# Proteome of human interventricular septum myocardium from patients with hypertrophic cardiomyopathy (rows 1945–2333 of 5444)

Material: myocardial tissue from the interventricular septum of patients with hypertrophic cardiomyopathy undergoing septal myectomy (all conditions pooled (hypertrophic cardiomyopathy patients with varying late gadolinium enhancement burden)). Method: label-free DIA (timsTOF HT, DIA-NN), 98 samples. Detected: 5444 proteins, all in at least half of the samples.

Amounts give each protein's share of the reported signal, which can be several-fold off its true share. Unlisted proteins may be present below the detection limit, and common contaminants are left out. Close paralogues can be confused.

PRNP: 45 ppm; DNAJC8: 45 ppm; PRKAB2: 45 ppm; CTSL: 45 ppm; ATOX1: 45 ppm; SNX6: 45 ppm; XRN2: 45 ppm, detected in 97 of 98; LRRFIP2: 45 ppm; MRPS7: 45 ppm; GNA13: 45 ppm.
MRPL16: 45 ppm; IDE: 45 ppm; UQCC3: 45 ppm; STX4: 45 ppm; AARS1: 45 ppm; PUDP: 45 ppm; PGRMC1: 45 ppm; SERBP1: 45 ppm; PSMD4: 45 ppm; GFER: 45 ppm.
OS9: 45 ppm; SLK: 45 ppm; TJP2: 45 ppm; CLPB: 45 ppm; LPL: 45 ppm; GNG2: 45 ppm; MEMO1: 45 ppm; GALK1: 45 ppm; LAMTOR1: 45 ppm; ASS1: 45 ppm.
NPEPL1: 45 ppm; VLDLR: 45 ppm; CTBP1: 45 ppm; TRMT10C: 45 ppm; GGT5: 44 ppm; ACSL3: 44 ppm; ALDH1A1: 44 ppm; SNTB2: 44 ppm; Calpain-2 catalytic subunit (B2RCM3): 44 ppm; TUBB3: 44 ppm.
VARS1: 44 ppm; DHTKD1: 44 ppm; MRPL17: 44 ppm; TRIM28: 44 ppm; SMS: 44 ppm; IGLV3-27: 44 ppm; WFS1: 44 ppm; TECRL: 44 ppm; PITPNB: 44 ppm; TMEM30A: 44 ppm.
SIPA1: 44 ppm, detected in 95 of 98; DNM1: 44 ppm, detected in 97 of 98; RPL36: 44 ppm; DHX30: 44 ppm; ADD1: 44 ppm; LYNX1: 44 ppm; CLEC4F: 44 ppm, detected in 72 of 98; NDRG3: 44 ppm; SDHAF2: 44 ppm; MAP1S: 44 ppm.
CA2: 44 ppm; SUPV3L1: 44 ppm; GARS1: 44 ppm; CPPED1: 44 ppm; C1QB: 44 ppm; ROCK2: 43 ppm; PARVB: 43 ppm; ETHE1: 43 ppm; ABCE1: 43 ppm; MRPL45: 43 ppm.
CD99: 43 ppm, detected in 97 of 98; NRP1: 43 ppm; DHX16: 43 ppm; PPP6R3: 43 ppm; SMC4: 43 ppm, detected in 65 of 98; SERPINF1: 43 ppm; PEF1: 43 ppm; TMEM33: 43 ppm; SCRN1: 43 ppm; MED12L: 43 ppm, detected in 54 of 98.
SNU13: 43 ppm; USO1: 43 ppm; EIF5B: 43 ppm; DAD1: 43 ppm; TFRC: 43 ppm; DDX19B: 43 ppm; MRPS14: 43 ppm; ADK: 43 ppm; PTGR3: 43 ppm; TARDBP: 43 ppm.
BOLA3: 43 ppm; SQOR: 42 ppm; GLRX5: 42 ppm; ANP32B: 42 ppm; IGL c3643_light_IGKV1-39_IGKJ1 (A0A5C2GB80): 42 ppm, detected in 92 of 98; DEFA3: 42 ppm, detected in 95 of 98; UQCC2: 42 ppm; SARNP: 42 ppm; TPMT: 42 ppm; DPP3: 42 ppm.
ZW10: 42 ppm; CAB39: 42 ppm; CNP: 42 ppm; FMC1: 42 ppm; AARSD1: 42 ppm; SPATA20: 42 ppm; FBN2: 42 ppm; FBXO3: 42 ppm; ISYNA1: 42 ppm; SIAE: 42 ppm.
CYBRD1: 42 ppm; PACSIN2: 42 ppm; SLC35A4: 42 ppm; APPL1: 42 ppm; PLCL1: 42 ppm; HMCN2: 42 ppm; CNOT10: 42 ppm; PDK3: 42 ppm; GLG1: 42 ppm; AGT: 42 ppm.
KALRN: 42 ppm; PNN: 42 ppm; RHOG: 42 ppm; DYNLRB1: 41 ppm; CUL5: 41 ppm; TATDN1: 41 ppm; STYXL2: 41 ppm; PECAM1: 41 ppm; ACY1: 41 ppm; CSE1L: 41 ppm.
OSBPL2: 41 ppm; CIRBP: 41 ppm; GMPR2: 41 ppm; ME1: 41 ppm; TM9SF2: 41 ppm; NMT1: 41 ppm; PDLIM7: 41 ppm; ABHD14B: 41 ppm; DPM3: 41 ppm; Epididymis secretory sperm binding protein (A0A384MDQ7): 41 ppm, detected in 73 of 98.
NUDT3: 41 ppm; UCHL5: 41 ppm; RPL36AL: 41 ppm; HDLBP: 41 ppm; GMFB: 41 ppm; PAFAH1B2: 41 ppm; CARS2: 41 ppm; MRPL15: 41 ppm; ACSS2: 41 ppm; AGPAT3: 41 ppm.
NUDT8: 41 ppm; AKAP12: 41 ppm; NAA15: 41 ppm; HACD3: 41 ppm; SH3GLB2: 41 ppm; PFAS: 41 ppm; NUDT9: 41 ppm; CAND1: 41 ppm; HEXA: 41 ppm; ATXN10: 40 ppm.
TRIM72: 40 ppm; DNAJC3: 40 ppm; SORD: 40 ppm; RPS24: 40 ppm; LGALS8: 40 ppm; UBE2L6: 40 ppm, detected in 96 of 98; BCAP29: 40 ppm; RBP7: 40 ppm; B3GLCT: 40 ppm; TK2: 40 ppm.
RBM3: 40 ppm; STXBP1: 40 ppm; SYPL1: 40 ppm; POFUT1: 40 ppm; COPB1: 40 ppm; LSM6: 40 ppm; PDE3A: 40 ppm; MYL6B: 40 ppm; ETF1: 40 ppm; LARP1: 40 ppm.
ACTR1B: 40 ppm; UBE2K: 40 ppm; EARS2: 40 ppm; CHMP2A: 40 ppm; IGH + IGL c153_light_IGKV3-20_IGKJ4 (A0A5C2GC49): 40 ppm; PDE1C: 40 ppm; CLUH: 40 ppm; PFKL: 40 ppm; RBBP7: 40 ppm; MPI: 40 ppm.
CSDC2: 40 ppm; CNOT1: 40 ppm; ERAP1: 40 ppm; TPPP3: 39 ppm; MYO18B: 39 ppm; STIM1: 39 ppm; SNAP23: 39 ppm; SHMT2: 39 ppm; DNAJA1: 39 ppm; KPNA3: 39 ppm.
TSPAN9: 39 ppm; CLCC1: 39 ppm; PNPLA8: 39 ppm; MRPS2: 39 ppm; IGL c2837_light_IGLV3-25_IGLJ2 (A0A5C2G5F4): 39 ppm, detected in 92 of 98; ARHGEF17: 39 ppm; NCLN: 39 ppm; TMED4: 39 ppm; CCDC47: 39 ppm; ADRM1: 39 ppm.
CD14: 39 ppm; NT5C3A: 39 ppm; ADI1: 39 ppm; MTA2: 39 ppm; MRPS18B: 39 ppm; LRRC39: 39 ppm; MRPS25: 39 ppm; ELAVL1: 39 ppm; SCFD1: 39 ppm; PPIL3: 39 ppm.
DPM1: 39 ppm; SEC31A: 39 ppm; LMNB1: 39 ppm; FBL: 39 ppm; UROD: 39 ppm; PAK2: 39 ppm; MIPEP: 39 ppm; EIF3C: 39 ppm; ABLIM3: 39 ppm; HOMER1: 39 ppm.
PARL: 38 ppm; MAPK14: 38 ppm; MTDH: 38 ppm; EIF4E: 38 ppm; MANF: 38 ppm; SEPTIN8: 38 ppm; KANK3: 38 ppm; EPS15: 38 ppm; ENDOD1: 38 ppm; PHLDB2: 38 ppm.
HLA-DRA: 38 ppm; PTBP1: 38 ppm; PPM1K: 38 ppm; LAMTOR2: 38 ppm; LCMT1: 38 ppm; TMEM70: 38 ppm; UBQLN1: 38 ppm; KMT2A: 38 ppm; GART: 38 ppm; ASPH: 38 ppm.
TMEM167A: 38 ppm; RBM14: 38 ppm; PHF5A: 38 ppm; MRE11: 38 ppm; CISD3: 38 ppm; TYMP: 38 ppm; CD163: 38 ppm; CARHSP1: 38 ppm; Pitrilysin metalloproteinase 1 (B4DRW8): 38 ppm, detected in 95 of 98; FGF1: 38 ppm.
COL12A1: 38 ppm; BTF3L4: 38 ppm; PPCS: 38 ppm; HEL-176: 38 ppm; TM7SF2: 38 ppm; DBNL: 38 ppm; PI4K2A: 38 ppm; PEPD: 38 ppm; ADIRF: 38 ppm; RABGGTB: 38 ppm.
G3BP2: 37 ppm; UQCC1: 37 ppm; GPD2: 37 ppm; ALDH1L1: 37 ppm; FXR2: 37 ppm; MTFMT: 37 ppm; TMT1A: 37 ppm; EPHX2: 37 ppm; OXSM: 37 ppm; PSPC1: 37 ppm.
C5: 37 ppm; PPP1R13L: 37 ppm; FAH: 37 ppm; CHMP3: 37 ppm; ARPP19: 37 ppm; ARSB: 37 ppm; EPS15L1: 37 ppm; DNAJB11: 37 ppm; NHERF2: 37 ppm; RPL37A: 37 ppm.
UFL1: 37 ppm; INPP4B: 37 ppm; LARS1: 37 ppm; RO60: 37 ppm; GOSR2: 37 ppm; DENR: 37 ppm; COL23A1: 37 ppm; CSPG4: 37 ppm; STRN: 37 ppm; TMEM63B: 37 ppm, detected in 95 of 98.
PPM1F: 36 ppm; ARF5: 36 ppm; EFHD2: 36 ppm; HMGA1: 36 ppm; MKRN2: 36 ppm; IG c666_light_IGKV3-20_IGKJ2 (A0A5C2H180): 36 ppm; SSB: 36 ppm; MRPS16: 36 ppm; RBBP9: 36 ppm; SULT1A1: 36 ppm.
BPNT2: 36 ppm; POR: 36 ppm; EIF3I: 36 ppm; ATRN: 36 ppm; ERC1: 36 ppm; RBPMS2: 36 ppm; PANK4: 36 ppm; ANK2: 36 ppm; KANK4: 36 ppm, detected in 70 of 98; SUMO1: 36 ppm.
MRPS35: 36 ppm; MIEN1: 36 ppm; CCDC127: 36 ppm; ECSIT: 36 ppm; PPP1R2: 36 ppm; CSNK1A1: 36 ppm; RRAD: 36 ppm; TMED7: 36 ppm; TRAPPC4: 36 ppm; CNPY2: 36 ppm.
MECP2: 36 ppm; RABGAP1L: 36 ppm; EXOG: 36 ppm; COPE: 35 ppm; BCO2: 35 ppm; GCS1: 35 ppm; SLC25A22: 35 ppm; PLP2: 35 ppm; MRPL39: 35 ppm; CFHR1: 35 ppm.
LARS2: 35 ppm; ATP6V1B2: 35 ppm; KIAA1881: 35 ppm, detected in 91 of 98; ITIH5: 35 ppm; UQCC6: 35 ppm; LSM4: 35 ppm; CPNE1: 35 ppm; SKIC8: 35 ppm; BDH2: 35 ppm; RRAGA: 35 ppm.
Calcium-transporting ATPase (A8K8U3): 35 ppm, detected in 87 of 98; PPP6C: 35 ppm; CTSG: 35 ppm; ITGAV: 35 ppm; TOMM34: 35 ppm, detected in 68 of 98; PACS1: 35 ppm; IGKV4-1: 35 ppm; STRN3: 35 ppm; RUSF1: 35 ppm, detected in 97 of 98; LRBA: 35 ppm.
UBR1: 35 ppm; CMAS: 35 ppm; PGAM5: 35 ppm; RNPEP: 35 ppm; PCYT1A: 35 ppm; SF3A2: 35 ppm; ISLR: 35 ppm; MRPL46: 35 ppm; TRAPPC5: 35 ppm; LMOD3: 35 ppm, detected in 97 of 98.
MRPL58: 35 ppm; PPME1: 35 ppm; ITPA: 35 ppm, detected in 97 of 98; VPS36: 35 ppm; BCKDK: 35 ppm; EMC8: 35 ppm; PGM3: 35 ppm; CYGB: 35 ppm; MCM7: 35 ppm, detected in 79 of 98; LCP1: 35 ppm.
SAA4: 35 ppm, detected in 96 of 98; C7: 34 ppm; UNCX: 34 ppm, detected in 87 of 98; TIPRL: 34 ppm; TMUB1: 34 ppm; SNRPA: 34 ppm; LIN7C: 34 ppm; CLEC3B: 34 ppm; LCLAT1: 34 ppm.